## Sus scrofa PLEKHA1 Pleckstrin homology domain containing A1

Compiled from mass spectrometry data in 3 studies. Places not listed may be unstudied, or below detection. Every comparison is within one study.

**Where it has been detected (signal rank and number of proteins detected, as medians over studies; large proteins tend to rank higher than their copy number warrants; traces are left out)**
pancreatic ductal organoids; rank 4100 of 8300 (1 study)
lung; rank 4100 of 6100 (1 study)
pituitary gland; rank 4400 of 6400 (1 study)